Signal recognition particle 43 kDa protein, chloroplastic (CAO), Arabidopsis thaliana

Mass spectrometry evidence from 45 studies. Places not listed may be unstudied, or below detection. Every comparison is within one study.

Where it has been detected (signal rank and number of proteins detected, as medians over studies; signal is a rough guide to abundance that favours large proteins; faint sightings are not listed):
rosette — #590 of 3100 (4 studies, 410 to 1700)
whole plant — #1000 of 4600 (5 studies, 790 to 2400)
leaf — #780 of 2700 (12 studies, middle half 600 to 1400)
seedling — #1200 of 4300 (17 studies, middle half 870 to 1400)
shoot — #1200 of 4100 (4 studies, 960 to 1500)
leaf epidermis — #1300 of 3700 (1 study)
leaf epidermis (Arabidopsis thaliana with Fusarium graminearum) — #1500 of 3600 (1 study)

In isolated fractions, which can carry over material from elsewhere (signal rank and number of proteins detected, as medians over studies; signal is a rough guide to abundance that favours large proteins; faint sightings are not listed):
leaf, thylakoid membranes — #220 of 1100 (1 study)
leaf, ammonium sulfate fraction — #370 of 1300 (1 study)
shoot, thylakoids — #670 of 2600 (1 study)

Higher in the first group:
whole seedlings of Arabidopsis thaliana Col-0 grown 3 days in the dark; 24 h white light vs 0 h (etiolated): 2.5x (n=3)
whole seedlings of Arabidopsis thaliana Col-0 grown 3 days in the dark; 48 h white light vs 0 h (etiolated): 3.2x (n=3)
whole seedlings of Arabidopsis thaliana Col-0 grown 3 days in the dark; 72 h white light vs 0 h (etiolated): 3.9x (n=3)
whole seedlings of Arabidopsis thaliana Col-0 grown 3 days in the dark; 96 h white light vs 0 h (etiolated): 4.4x (n=3)

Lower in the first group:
rosette leaves of hydroponically grown Arabidopsis thaliana Col-0 plants; iron deficiency vs control: 2.3x (n=4)
rosette leaves of hydroponically grown Arabidopsis thaliana Col-0 plants; simultaneous copper and iron deficiency vs control: 2.2x (n=4)
3-day-old Arabidopsis thaliana seedlings; bpg2-2 mutant vs wild type: 4.4x (n=3)
3-day-old Arabidopsis thaliana seedlings; bpg2 mutant with heterozygous uS10c deletion vs wild type: 13x (n=3)
rof1 rof2 double mutant Arabidopsis thaliana seedlings vs wild-type Arabidopsis thaliana seedlings; rof1 rof2 double mutant vs wild type, both at 22 °C: 2.4x (n=3)
6-day-old Arabidopsis thaliana Col-0 seedlings; lincomycin vs untreated, in Col-0: 4.1x (n=3)
6-day-old Arabidopsis thaliana gun1-102 mutant seedlings; lincomycin vs untreated, in gun1-102 mutant: quantified only in gun1 control (n=3)
whole Arabidopsis thaliana plants; var1-1 mutant vs wild type, under cold stress at 12 °C: 2.8x (n=3)
Arabidopsis thaliana Col-0 plants; carbon starvation vs control with carbon: 1.7x (n=4)
Arabidopsis thaliana Col-0 plants; nitrogen starvation vs control with nitrogen: 2.6x (n=4)
Arabidopsis thaliana plants; carbon starvation vs control with carbon, in atg5 knockout: 2.5x (n=4)
Arabidopsis thaliana plants; nitrogen starvation vs control with nitrogen, in atg5 knockout: 6.8x (n=4); this study has 4 more such comparisons